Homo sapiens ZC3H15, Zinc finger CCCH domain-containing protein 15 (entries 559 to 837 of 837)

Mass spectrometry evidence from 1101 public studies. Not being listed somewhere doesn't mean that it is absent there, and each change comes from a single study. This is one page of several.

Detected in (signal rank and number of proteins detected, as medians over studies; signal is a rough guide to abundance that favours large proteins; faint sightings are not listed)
- patient-derived tumoroids  no. 2800 of 6600 (1 study)
- urothelial tumor cells  no. 2100 of 3700 (1 study)
- colon  no. 2400 of 4600 (4 studies, 1100 to 3300)
- 3D bone model  no. 2000 of 3300 (1 study)
- KURAMOCHI cells  no. 2500 of 5100 (1 study)
- astrocytes  no. 2400 of 4800 (2 studies, 2200 to 2700)
- monocyte-derived macrophages  no. 2600 of 5700 (6 studies, 2300 to 3700)
- jejunal enterocytes  no. 2700 of 6200 (1 study)
- medulloblastoma  no. 3100 of 7700 (2 studies, 2600 to 3500)
- astrocytes (Homo sapiens with Severe acute respiratory syndrome coronavirus 2)  no. 2600 of 5600 (1 study)
- retinal pigment epithelium  no. 3000 of 7100 (1 study)
- Burkitt lymphoma tumor  no. 2500 of 4900 (1 study)
- jejunal mucosa  no. 2800 of 6400 (1 study)
- OMM2.5 cells  no. 2000 of 3400 (1 study)
- skin-derived mast cells  no. 2300 of 4100 (1 study)
- CHLA-266 cells  no. 1900 of 2700 (1 study)
- 92-1 cells  no. 1900 of 2900 (1 study)
- Hs 766T cells  no. 1900 of 2700 (1 study)
- high-grade glioma  no. 2400 of 4600 (1 study)
- SF188 cells  no. 1900 of 2800 (1 study)
- bone marrow mesenchymal progenitor cells  no. 2100 of 3500 (1 study)
- SK-N-BE(2)-C cells  no. 2500 of 4700 (1 study)
- ES-2 cells  no. 2500 of 4800 (1 study)
- rectal cancer  no. 2300 of 4000 (1 study)
- MDA-MB-415 cells  no. 2300 of 4000 (1 study)
- induced neurons  no. 3200 of 7600 (3 studies, 620 to 3200)
- RCC4 cells  no. 2900 of 6300 (1 study)
- iPSC-derived cardioids  no. 2500 of 4600 (1 study)
- KYSE-270 cells  no. 3300 of 8300 (1 study)
- vertebra bone marrow  no. 2700 of 5400 (1 study)
- esophagus  no. 2800 of 5800 (3 studies, 1700 to 3400)
- HSMM-C3 cells  no. 2400 of 4100 (1 study)
- hepatocyte spheroids  no. 2100 of 3400 (2 studies, 2000 to 2300)
- low-grade serous ovarian cancer cells  no. 2200 of 3400 (1 study)
- adipocytes  no. 2300 of 3700 (2 studies, 2100 to 2400)
- CD4+ CAR-T cells  no. 2700 of 5100 (1 study)
- peripheral blood leukocytes  no. 2400 of 4100 (1 study)
- prefrontal cortex  no. 3500 of 8500 (1 study)
- HFF-1 cells  no. 2600 of 4700 (4 studies, 1700 to 2800)
- HGEK-16 gingival keratinocytes (Homo sapiens with Aggregatibacter actinomycetemcomitans)  no. 2200 of 3300 (1 study)
- bone marrow mesenchymal stromal cells  no. 2700 of 4800 (2 studies, 2600 to 2700)
- AML blasts  no. 2700 of 5000 (1 study)
- articular chondrocytes  no. 3300 of 7200 (1 study)
- IMR-32 cells  no. 2200 of 3200 (1 study)
- SK-N-SH cells (Homo sapiens with West Nile virus)  no. 2200 of 3200 (1 study)
- sensorimotor cortex  no. 2200 of 3200 (1 study)
- liver metastasis  no. 3300 of 7000 (1 study)
- middle temporal gyrus  no. 2200 of 3200 (1 study)
- cardiac organoids  no. 2800 of 5000 (2 studies, 2300 to 3300)
- medulloblastoma tumor  no. 3600 of 8300 (1 study)
- myocardium  no. 3100 of 6000 (1 study)
- pelvis  no. 2900 of 5400 (1 study)
- SK-N-SH cells  no. 2300 of 3300 (1 study)
- BEAS-2B cells  no. 2900 of 5100 (2 studies, 1600 to 4100)
- dentate gyrus  no. 2800 of 4900 (1 study)
- hippocampus  no. 2600 of 4100 (1 study)
- interventricular septum  no. 3000 of 5400 (1 study)
- liver  no. 2800 of 4800 (12 studies, middle half 2400 to 3000)
- CaOV3 cells  no. 2900 of 5000 (1 study)
- iPSC-derived midbrain dopaminergic neurons  no. 3400 of 6800 (2 studies, 2900 to 3800)
- skin tumor  no. 3300 of 6500 (1 study)
- pancreatic stroma  no. 3000 of 5300 (1 study)
- THP-1 cells (Homo sapiens with Semliki Forest virus)  no. 2900 of 4900 (1 study)
- coronary artery smooth muscle cells  no. 2500 of 3600 (2 studies, 2400 to 2600)
- colon mucosa  no. 2800 of 4600 (2 studies, 2700 to 2900)
- blood neutrophils  no. 2900 of 4800 (2 studies, 2800 to 2900)
- pluripotent stem cell-derived neurons  no. 2600 of 4100 (1 study)
- cerebral cortex  no. 3300 of 6200 (2 studies, 3200 to 3400)
- iPSC-derived macrophages  no. 3100 of 5300 (3 studies, 2000 to 4100)
- kidney cortex  no. 3300 of 6200 (1 study)
- urinary bladder  no. 2900 of 4600 (1 study)
- mature monocyte-derived dendritic cells (Homo sapiens with human herpesvirus 2)  no. 2600 of 3800 (1 study)
- left atrium  no. 3100 of 5300 (1 study)
- NIH:OVCAR-3 cells  no. 3100 of 4900 (1 study)
- anterior lens capsule  no. 3200 of 5500 (1 study)
- OVSAHO cells  no. 3100 of 5000 (1 study)
- LX-2 cells  no. 3800 of 7300 (2 studies, 3700 to 3900)
- right atrium  no. 3300 of 5300 (1 study)
- intestinal epithelial cell monolayers  no. 3300 of 5500 (1 study)
- white matter  no. 3800 of 6900 (1 study)
- craniopharyngioma  no. 3300 of 5300 (1 study)
- HFF-1 cells (Homo sapiens with Human betaherpesvirus 5)  no. 3300 of 5100 (1 study)
- neutrophils  no. 3300 of 5000 (1 study)
- skull  no. 3400 of 5100 (1 study)
- brain  no. 3500 of 5500 (2 studies, 2700 to 4400)
- proximal tubular epithelial cells  no. 3900 of 6400 (1 study)
- left ventricle  no. 3900 of 6200 (3 studies, 3300 to 4200)
- iPSC-derived dopaminergic neurons  no. 4600 of 8800 (1 study)
- LGG275 astrocytoma cells  no. 3700 of 5300 (1 study)
- granulosa cells  no. 3800 of 5700 (1 study)
- thoracic aorta  no. 4200 of 6800 (1 study)
- germinal vesicle oocytes  no. 4100 of 6000 (1 study)
- sperm  no. 4600 of 6800 (2 studies, 3500 to 5700)

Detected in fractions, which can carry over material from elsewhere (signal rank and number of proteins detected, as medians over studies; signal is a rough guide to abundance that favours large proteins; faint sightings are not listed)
- Huh7 cells, cytoplasm  no. 280 of 5700 (1 study)
- K562 cells, NP-40-soluble fraction  no. 320 of 5400 (1 study)
- HEK293F cells, sucrose cushion pellet  no. 210 of 2000 (1 study)
- Jurkat cells, extracellular vesicles  no. 300 of 3600 (1 study)
- MEG-01 cells, secretome  no. 260 of 2300 (1 study)
- KU812 cells, RNA-binding proteome  no. 240 of 1400 (1 study)
- fibroblasts, organelles (Homo sapiens with Murine respirovirus)  no. 560 of 6700 (1 study)
- fibroblasts, organelles  no. 600 of 6700 (1 study)
- Huh7 cells, nucleus  no. 620 of 4200 (1 study)
- HEK293T cells, microsomes  no. 760 of 6400 (1 study)
- lung cancer cell lines, culture medium  no. 740 of 4100 (1 study)
- pancreatic cancer cell lines, culture medium  no. 740 of 4100 (1 study)
- HEK293 cells, exported nanoparticle-condensate complexes  no. 620 of 2500 (1 study)
- colorectal cancer cell lines, culture medium  no. 800 of 4100 (1 study)
- K562 cells, lysosomal insoluble fraction  no. 750 of 3600 (1 study)
- HEK293 cells, Sarkosyl-soluble fraction  no. 770 of 3300 (1 study)
- HEK293T cells, extracellular vesicles  no. 920 of 4200 (1 study)
- cancer-associated fibroblasts, culture medium  no. 960 of 4100 (1 study)
- plasma cells, cell surface  no. 940 of 3500 (1 study)
- BEAS-2B cells, nucleus  no. 950 of 3600 (1 study)
- PC-3 cells, membranes  no. 1100 of 4600 (1 study)
- HEK293F cells, cytosol  no. 860 of 2900 (1 study)
- MDA-MB-231 cells, cytosol  no. 1100 of 4200 (1 study)
- K562 cells, lysosomes  no. 1100 of 3700 (1 study)
- HEK293F cells, cytoplasm  no. 1500 of 5700 (1 study)
- HEK293 cells, chromatin  no. 1300 of 4500 (1 study)
- iPSC-derived cardiac fibroblast matrix, decellularized extracellular matrix  no. 1600 of 5700 (1 study)
- naive pluripotent stem cells, chromatin  no. 1600 of 5600 (1 study)
- fibroblasts, nucleus  no. 1800 of 6600 (1 study)
- fibroblasts, nucleus (Homo sapiens with Murine respirovirus)  no. 1900 of 6600 (1 study)
- IMR-90 cells, soluble fraction  no. 2100 of 7100 (1 study)
- glioblastoma cells, mitochondria-associated membranes  no. 2200 of 7500 (1 study)

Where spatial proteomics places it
- ribosome  Flp-In 293 cells, THP-1 cells, CFBE41o- cells
- nucleosol  HCC827 cells, MCF7 cells, NCI-H322 cells

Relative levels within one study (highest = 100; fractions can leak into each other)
- haematopoietic and lymphoid cancer cell lines 100, large intestine cancer cell lines 61, stomach cancer cell lines 52, esophagus cancer cell lines 52, down to upper aerodigestive tract cancer cell lines 33
- BT-20 cells 100, HCC1143 cells 97, SUM149PT cells 82, HCC38 cells 75, down to T47D cells 58
- HCC1937 cells 100, MDA-MB-468 cells 90, SUM185PE cells 77, MDA-MB-231 cells 62, down to HCC2157 cells 50
- induced pluripotent stem cells 100, embryoid bodies 87, foreskin fibroblasts 52
- U-937 cells 100, HEL92.1.7 cells 90, UT-7 cells 79, SD-1 cells 74, down to ME-1 cells 33
- SU.86.86 cells 100, TT cells 69, COR-L24 cells 63, KYSE-270 cells 34
- MIA PaCa-2 cells 100, PANC-1 cells 93, AsPC-1 cells 58, Panc 10.05 cells 49, down to SW1990 cells 42
- HuH-1 cells 100, HLE cells 87, HLF cells 82, PLC/PRF/5 cells 81, down to SNU-182 cells 50
- PANC-1 cells 100, PANC-1 and stellate cell co-culture 94, pancreatic stellate cells 13
- fractions of HEK293T cells: whole 100, microsomes 66, REEP5-positive ER membrane vesicles 44

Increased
- primary B cells isolated from human peripheral blood and cultured | EBV infection (2 days) vs uninfected | 1.4× (n=3)
- primary B cells isolated from human peripheral blood and cultured | EBV infection (4 days) vs uninfected | 1.3× (n=3)
- primary B cells isolated from human peripheral blood and cultured | EBV infection (7 days) vs uninfected | 1.3× (n=3)
- concentrated conditioned medium of human bone marrow-derived multipotent stromal cells cultured in serum-free medium | CHIR99021 vs untreated | 2× (n=4)
- human bone marrow reticulocytes vs human circulating reticulocytes isolated from peripheral blood | bone marrow (immature) reticulocytes vs circulating reticulocytes | 2.9× (n=4)
- human Calu-3 cells | SARS-CoV-2 infection (24 h) vs mock | 1.4× (n=3)
- extracellular vesicles isolated from the interstitium of human colon tissue | colon tumour vs non-tumour mucosa | 3.8× (n=10)
- colon tissue from colorectal cancer patients | colorectal cancer tumor vs adjacent normal tissue | 1.6× (n=45)
- patient-derived GNS166 glioma stem cells cultured as adherent neural stem cell cultures | 5 µM FRB44 vs untreated | 1.9× (n=4)
- patient-derived GNS166 glioma stem cells cultured as adherent neural stem cell cultures | 5 µM FRB56 vs untreated | 1.8× (n=4)
- human HEK293T cells | MARCHF6 knockout vs non-targeting control | 1.3× (n=3)
- human HT-29 colorectal adenocarcinoma cells | 25 µM mitragynine (24 h) vs DMSO vehicle | 1.5× (n=5)
- small extracellular vesicles from the supernatant of human iPSC-derived astrocytes | JC polyomavirus infection (day 28) vs mock infection | 1.7× (n=4)
- liver tissue from patients with hepatocellular carcinoma | hepatocellular carcinoma tumor vs adjacent non-tumor tissue | 1.6× (n=124)
- fresh-frozen tumour tissue from patients with liver or bile duct cancers | hepatocellular carcinoma vs intrahepatic cholangiocarcinoma on normal liver | 3.4× (n=6)
- human RD embryonal rhabdomyosarcoma cells | STAU1 knockdown vs control | 1.8× (n=3)
- human induced pluripotent stem cell-derived retinal pigment epithelium monolayers | 12 h after enzymatic dissociation vs undissociated monolayer | 1.4× (n=3)
- human induced pluripotent stem cell-derived retinal pigment epithelium monolayers | 48 h after enzymatic dissociation vs undissociated monolayer | 1.6× (n=3)
- human UM-Chor1 chordoma cells expressing Cas9 | TBXT-inhibiting DARPin D4 vs control DARPin E3_5, both with non-targeting sgRNA | 1.6× (n=3)
- human WI-38 fibroblasts made senescent by etoposide treatment | RAD23B siRNA vs non-targeting control siRNA, in etoposide-induced senescent cells | 1.5× (n=4)

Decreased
- brain organoids derived from human induced pluripotent stem cells | prototypic OROV BeAn infection vs mock | 1.7× (n=3)
- brain organoids derived from human induced pluripotent stem cells | novel reassortant OROV infection vs mock | 1.6× (n=3)
- human BT-549 breast cancer cells vs human MCF-10A breast epithelial cells | BT-549 triple-negative breast cancer cells vs non-tumorigenic MCF-10A cells | 1.6× (n=9)
- 10-week cortical organoids differentiated from human induced pluripotent stem cells vs human induced pluripotent stem cells (UCLiOO017-A-1 line) | cortical organoids (IDMA medium) vs undifferentiated iPSCs | 10× (n=3)
- 10-week cortical organoids differentiated from human induced pluripotent stem cells vs human induced pluripotent stem cells (UCLiOO017-A-1 line) | cortical organoids (BrainPhys medium) vs undifferentiated iPSCs | 59× (n=3)
- cultured human cells | FBL knockdown vs scrambled control, 96 h | 1.3× (n=3)
- cultured human cells | STM METTL3 inhibitor vs DMSO | 1.4× (n=4)
- human neural stem cells differentiated in culture for 14 days vs human neural stem cells in culture | 14 days of differentiation (PBS) vs undifferentiated | 1.7× (n=3)
- embryoid bodies differentiated from human HS980 embryonic stem cells vs human HS980 embryonic stem cells | embryoid body differentiation vs undifferentiated stem cells | 1.4× (n=3)
- human GSC456 glioblastoma stem cells | YRDC knockdown vs control knockdown, both in high threonine medium | 1.4× (n=4)
- human HCC827 lung adenocarcinoma cells | gefitinib-resistant HCC827/GR vs parental HCC827 | 1.8× (n=3)
- human HCT116 colorectal cancer cells | CSC-enriched spheroids in serum-free 3D culture vs adherent parental cells in serum-containing medium | 2× (n=3)
- human HEK293 cells | MRPS27 knockout vs wild type | 1.9× (n=4)
- human HEK293 cells | MVO26630 (AEP inhibitor, 24 h) vs untreated | 1.5× (n=3)
- differentiated human HepaRG hepatocyte-like cells | high-dose deoxynivalenol vs DMSO vehicle | quantified only in DMSO control (n=4)
- human induced pluripotent stem cells undergoing hepatogenic differentiation | day 12 of hepatogenic differentiation vs day 0 undifferentiated | 3.9× (n=4)
- human induced pluripotent stem cells undergoing hepatogenic differentiation | day 12 of HC3X differentiation vs day 0 undifferentiated | 3.1× (n=4)
- human HMC3 microglial cells | narciclasine (24 h) vs DMSO | 1.9× (n=3)
- human HMC3 microglial cells | Torin2 (24 h) vs DMSO | 1.7× (n=3)
- human HT-1080 fibrosarcoma cells | miR-940 overexpression vs control pre-miR transfection | 1.9× (n=4)
- human hTERT RPE-1 retinal pigment epithelial cells | ionizing radiation-induced senescence vs proliferating cells | 1.5× (n=4)
- human imBMEP-A immortalized bone marrow erythroid progenitor cells | day 7 vs day 0 of differentiation | 1.9× (n=8)
- human hiPSC-derived Ngn2-induced neurons vs human hiPSCs | Ngn2-induced neurons (18 days) vs hiPSCs | 2.8× (n=2)
- human iPSC-derived NGN2-induced glutamatergic neurons | differentiation time point 10 vs time point 1 | 2.3× (n=2)
- H9 human embryonic stem cells differentiating into induced neurons by NGN2 induction | day 1 vs day 0 of neuronal differentiation | 1.4× (n=2)
- H9 human embryonic stem cells differentiating into induced neurons by NGN2 induction | day 2 vs day 0 of neuronal differentiation | 1.8× (n=2)
- H9 human embryonic stem cells differentiating into induced neurons by NGN2 induction | day 4 vs day 0 of neuronal differentiation | 1.9× (n=2)
- H9 human embryonic stem cells differentiating into induced neurons by NGN2 induction | day 6 vs day 0 of neuronal differentiation | 2.2× (n=2); this study has 3 more such comparisons
- human iPSC-derived NGN2-induced glial-free excitatory neurons (igNeurons) differentiated from iPSCs | 9 days of differentiation vs undifferentiated iPSCs | 4.7× (n=3)
- human iPSC-derived NGN2-induced glial-free excitatory neurons (igNeurons) differentiated from iPSCs | day 40 neurons vs undifferentiated iPSCs | 9.9× (n=3)
- human iPSC-derived cells carrying doxycycline-inducible NGN2, cultured feeder-free | day 7 of neuronal induction vs undifferentiated iPSCs | 3.6× (n=3)
- human iPSC-derived cells carrying doxycycline-inducible NGN2, cultured feeder-free | day 14 of neuronal induction vs undifferentiated iPSCs | 4.7× (n=3)
- human iPSC-derived cardiomyocytes | day 60 vs day 5 of maturation, cTnC D65A mutant | 4.8× (n=3)
- human KOLF2.1J iPSCs differentiated into neurons in culture | day 7 of neuronal differentiation vs undifferentiated iPSCs | 6.1× (n=5)
- human KOLF2.1J iPSCs differentiated into neurons in culture | day 10 of neuronal differentiation vs undifferentiated iPSCs | 6.3× (n=5)
- human KOLF2.1J iPSCs differentiated into neurons in culture | day 14 of neuronal differentiation vs undifferentiated iPSCs | 12× (n=5)
- human KOLF2.1J iPSCs differentiated into neurons in culture | day 21 of neuronal differentiation vs undifferentiated iPSCs | 19× (n=5)
- human KOLF2.1J iPSCs differentiated into neurons in culture | day 28 of neuronal differentiation vs undifferentiated iPSCs | 17× (n=5)
- human NGN3-inducible iPSC-derived neurons (NGN3m line) differentiated in culture | day 5 vs day 0 of doxycycline-induced NGN3 differentiation | 1.6× (n=3)
- human Ff-I01 iPSCs differentiated into hepatocyte-like cells in 2D culture | day 11 of differentiation vs day 0 iPSCs | 1.3× (n=3)
- human Ff-I01 iPSCs differentiated into hepatocyte-like cells in 2D culture | day 13 of differentiation vs day 0 iPSCs | 1.7× (n=3)
- human Ff-I01 iPSCs differentiated into hepatocyte-like cells in 2D culture | day 17 of differentiation vs day 0 iPSCs | 2× (n=2)
- human Ff-I01 iPSCs differentiated into hepatocyte-like cells in 2D culture | day 21 of differentiation vs day 0 iPSCs | 1.9× (n=3)
- human jejunal enteroids derived from adult stem cells | apical-out suspension culture vs Matrigel culture, both in differentiation medium for 6 days | 1.7× (n=4)
- human K562 cells | HSP90beta knockout vs empty vector | 2× (n=5)
- human K562 chronic myeloid leukemia cells and their imatinib-resistant derivative ImR | imatinib-resistant ImR vs parental K562, both drug-free | 2.2× (n=4)
- human imatinib-resistant ImR K562 cells transduced with shRNA | LIN28A shRNA knockdown vs scrambled shRNA | 1.4× (n=3)
- human LUHMES cells differentiated towards neurons in culture | day 15 of differentiation vs day 0, wild type | 2.7× (n=3)
- human MCF7 breast cancer cells | long-term estrogen deprivation vs parental regular medium | 1.6× (n=3)
- human MDA-MB-231 breast cancer cells | palbociclib (7 days) vs DMSO, in serum-containing medium | 1.7× (n=2)
- human MDA-MB-231 breast cancer cells | palbociclib (7 days) vs DMSO, serum-free medium for the last 24 h | 1.4× (n=3)
- human MDA-MB-231 breast cancer cells | FT709 (10 µM, 24 h) vs DMSO | 1.5× (n=4)
- human MiaPaCa-2 pancreatic cancer cells | FT709 (10 µM, 24 h) vs DMSO | 1.5× (n=6)
- human iPSC-derived patterned motor neurons | differentiation time point 10 vs time point 1 | 3.1× (n=2)
- 3D neural stem cell spheroids derived from human SBAD2 iPSCs by neural induction vs human SBAD2 induced pluripotent stem cells | day 21 neural stem cells vs day 0 iPSCs | 1.5× (n=5)
- human PaTu-8902 pancreatic cancer cells | 500 nM brequinar (7 days) vs DMSO | 1.3× (n=3)
- human PaTu-8902 pancreatic cancer cells | 5 uM brequinar (7 days) vs DMSO | 1.5× (n=3)
- human PC3 prostate cancer cells vs human RWPE-1 benign prostate epithelial cells | PC3 prostate cancer cells vs benign RWPE-1 cells, both in MEM | 1.7× (n=3)
- human ReNcell neural stem cells differentiated into neurons | day 8 vs day 0 of neuronal induction, 2D culture | 1.7× (n=2)
- human ReNcell neural stem cells differentiated into neurons | day 18 vs day 0 of neuronal induction, 2D culture | 1.8× (n=2)
- human ReNcell neural stem cells differentiated into neurons | day 3 vs day 0 of neuronal induction, 3D culture | 1.7× (n=2)
- human ReNcell neural stem cells differentiated into neurons | day 8 vs day 0 of neuronal induction, 3D culture | 1.7× (n=2)
- human ReNcell neural stem cells differentiated into neurons | day 18 vs day 0 of neuronal induction, 3D culture | 2.1× (n=2)
- human SH-SY5Y neuroblastoma cells | retinoic acid (7 days) vs vehicle | 1.6× (n=3)
- human SH-SY5Y neuroblastoma cells | FT671 vs DMSO, undifferentiated | 1.5× (n=3)
- human SH-SY5Y neuroblastoma cells | retinoic acid in 10% FBS for 6 days vs undifferentiated | 4.7× (n=3)
- human SH-SY5Y neuroblastoma cells | retinoic acid then retinoic acid plus TPA in 10% FBS for 6 days vs undifferentiated | 2× (n=3)
- human SH-SY5Y neuroblastoma cells | retinoic acid then retinoic acid plus TPA in 3% FBS for 6 days vs undifferentiated | 5× (n=3)
- full-thickness skin biopsies from leg wounds of healthy older adults | 2 days after wounding vs 1 day after wounding | 1.4× (n=14)
- full-thickness skin biopsies from leg wounds of healthy older adults | 7 days after wounding vs 1 day after wounding | 1.4× (n=14)
- formalin-fixed paraffin-embedded soft tissue sarcoma tumours from patients | leiomyosarcoma vs undifferentiated pleomorphic sarcoma | 1.8× (n=10)
- patient-derived SU-DIPGXIII diffuse midline glioma cells | FB23-2 (8 µM, 24 h) vs DMSO | 2.1× (n=3)
- undifferentiated human THP-1 monocytic cells | 20 nm ammonium gold nanoparticles (15 µg/mL, 24 h) vs untreated | 1.6× (n=3)
- human THP-1 cells | Semliki Forest virus infection vs mock | 2× (n=4)
- PMA-differentiated human THP-1 macrophages vs human THP-1 cells | PMA-differentiated M0 macrophages vs undifferentiated THP-1 monocytes | 1.7× (n=3)
- tissue-engineered human veins | reconditioning with whole blood vs decellularized | 1.3× (n=15)

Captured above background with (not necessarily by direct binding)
- anti-FLAG pull-downs from human BT-12 atypical teratoid rhabdoid tumor cells | 3xFLAG-AMBRA1 pull-down vs 3xFLAG alone, both with pevonedistat | quantified only in BT12 AMBRA1 inhibitor (n=5)
- streptavidin pull-downs of biotinylated proteins from human Flp-In T-REx 293 cells expressing FLAG-TurboID constructs | FLAG-TurboID-UPF1 vs FLAG-TurboID alone, in SMG7 knockout cells with SMG5 knockdown | quantified only in UPF1 KO+SMG5 KD (n=3)
- BioID proximity-labeling pull-downs from human Flp-In T-REx 293 cells | BirA-ADAR1 p150 vs BirA-GFP, both poly(I:C) treated | quantified only in p150 poly(I:C) (n=3)
- anti-FLAG pull-downs from human HaCaT keratinocytes expressing FLAG-tagged dengue virus envelope protein | E273T envelope pull-down vs control pull-down | quantified only in HaCaT E273T (n=3)
- immunoprecipitates from DSP-crosslinked human HCT116 cells | anti-Protrudin immunoprecipitation vs no-antibody control | 2.4× (n=3)
- streptavidin pull-downs of biotinylated proteins from human HEK293 Flp-In T-REx cells carrying BirA*-FLAG-HDLBP | BirA*-FLAG-HDLBP induced (doxycycline) vs uninduced, both with biotin | quantified only in HDLBP BioID (n=2)
- StrepTactin pull-downs from human HEK293 Flp-In T-REx cells | G73,74A FUBI-eS30-StHA pull-down vs HASt-GFP pull-down | quantified only in G73,74A mutant (n=3)
- StrepTactin pull-downs from human HEK293 Flp-In T-REx cells | G74V FUBI-eS30-StHA pull-down vs HASt-GFP pull-down | quantified only in G74V mutant (n=3)
- proximity-labelled proteins in human Flp-In T-REx 293 UPF3B knockout cells | TurboID-UPF3B wild type vs TurboID control | quantified only in UPF3B wild type (n=3)
- pull-downs with recombinant K57A-Rlig1 from lysates of human HEK293 Rlig1-knockout cells vs pull-downs with beads alone from lysates of human HEK293 Rlig1-knockout cells | K57A-Rlig1 pull-down vs bead control, menadione-treated cells | 3.5× (n=3)
- acyl-biotin exchange streptavidin pull-downs from human HEK293 cells | hydroxylamine-treated (S-palmitoylated protein enrichment) vs no hydroxylamine control | 12× (n=4)
- streptavidin pull-downs of biotinylated proteins from human HEK293 Flp-In cells expressing TurboID-RNF10 vs streptavidin pull-downs of biotinylated proteins from human HEK293 Flp-In cells expressing TurboID-eGFP | TurboID-RNF10 (24 h) pull-down vs TurboID-eGFP (6 h induction) pull-down | 2.8× (n=3)
- antibody-guided proximity-labeling pull-downs from human HEK293T cells | anti-TOMM20 antibody vs control IgG | 13× (n=3)
- streptavidin pull-downs of biotinylated proteins from human HEK293T cells | APEX2-HspB2 with equimolar HspB3 vs APEX2-NLS control | 2.9× (n=2)
- anti-FLAG pull-downs from human HEK293T cells | RPL19-9xFLAG pull-down vs parental HEK293T pull-down | quantified only in RPL19 bait (n=4)
- anti-FLAG pull-downs from human HEK293T cells | RPL28-9xFLAG pull-down vs parental HEK293T pull-down | quantified only in RPL28 bait (n=4)
- anti-FLAG pull-downs from human HEK293T cells | RPS18-9xFLAG pull-down vs parental HEK293T pull-down | quantified only in RPS18 bait (n=4)
- anti-GFP pull-downs from human HEK293T cells transfected with GFP constructs | BBS4-GFP pull-down vs GFP alone | 2.1× (n=4)
- anti-GFP pull-downs from human HEK293T cells transfected with GFP constructs | BBS6-GFP pull-down vs GFP alone | 2.5× (n=4)
- streptavidin pull-downs from human Hep3B hepatocellular carcinoma cells expressing doxycycline-induced BirA-tagged proteins | BirA-alpha-catenin pull-down vs BirA empty vector | quantified only in BirA-CTNNA1 (n=4)

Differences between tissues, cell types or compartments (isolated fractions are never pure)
- Homo sapiens | primary adipocytes vs stromal vascular fraction | 1.9× higher (n=7)
- Homo sapiens CD4+ T cells | nucleus vs cytosol, resting cells | 2.2× lower (n=3)
- Homo sapiens CD4+ T cells | membrane/organelle fraction vs cytosol, resting cells | 2.4× lower (n=3)
- Homo sapiens | embryonic stem cells vs foreskin fibroblasts | 1.7× higher (n=3)
- Homo sapiens | fibroblasts vs iPSCs | 1.8× lower (n=3)
- Homo sapiens | foreskin fibroblasts vs H9 embryonic stem cells | 1.5× lower (n=3)
- Homo sapiens | foreskin fibroblasts vs HS980 embryonic stem cells | 1.5× lower (n=3)
- Homo sapiens HEK293F cells | nuclear fraction vs cytoplasmic fraction | 3.8× lower (n=4)
- human HEK293T cells expressing cleavable epitope-tagged REEP5 | microsomes vs cell lysate | 1.6× lower (n=3)
- Homo sapiens | KURAMOCHI vs OVSAHO cells | 1.6× higher (n=6)
- Homo sapiens | KURAMOCHI vs NIHOVCAR3 cells | 1.6× higher (n=6)
- Homo sapiens | islets vs exocrine tissue, non-pregnant | 1.5× lower (n=6)
- Homo sapiens | SCC-25 cells vs HSC-6 cells | 1.7× higher (n=3)
- Homo sapiens | skull vs vertebra | 1.6× lower (n=15)

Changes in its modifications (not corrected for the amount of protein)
- K27 ubiquitination (diGly remnant on lysine) (Q8WU90): human SH-SY5Y cells | CCNF knockout vs wild type | 1.5× lower (n=4)
- S12 phosphorylation (Q8WU90): human PANC-1 pancreatic carcinoma cells | vvDD-IL2 vaccinia virus infection vs mock | 1.4× lower (n=4)
- S328 and/or S335 phosphorylation (Q8WU90): human OVCAR5 ovarian cancer cells | cisplatin for 24 h vs untreated, V5-CT45 cells | quantified only in CT45 untreated (n=4)
- S351 phosphorylation (Q8WU90): human BL-2 Burkitt lymphoma cells | 30 min anti-IgM stimulation vs unstimulated, both with DMSO solvent | 1.9× higher (n=2)
- S351 phosphorylation (Q8WU90): human retinal pigment epithelial cells | okadaic acid vs untreated | 2.9× higher (n=3)
- S360 phosphorylation (Q8WU90): human DLD-1 cells | 10% serum (10 min) vs untreated | 4× lower (n=4)
- S360 phosphorylation (Q8WU90): human pluripotent stem cells differentiating into cerebral organoids | 8 days vs 0 min of differentiation | 1.3× lower (n=4)
- S371 phosphorylation (Q8WU90): human PANC-1 pancreatic carcinoma cells | vvDD-IL2 vaccinia virus infection vs mock | 2.6× higher (n=4)
- S381 phosphorylation (Q8WU90): human OVCAR5 ovarian cancer cells | cisplatin for 24 h vs untreated, V5 control cells | 4.9× higher (n=4)
- S381 phosphorylation (Q8WU90): human OVCAR5 ovarian cancer cells | cisplatin for 24 h vs untreated, V5-CT45 cells | 3× higher (n=4)
- S381 phosphorylation (Q8WU90): differentiated human SGBS adipocytes at day 12 vs human SGBS preadipocytes | differentiated adipocytes (solvent) vs preadipocytes | quantified only in preadipocytes (n=4)
- S381 phosphorylation (Q8WU90): human SU-DHL-4 cells | additional 10% serum (10 min) vs untreated | 5.2× higher (n=4)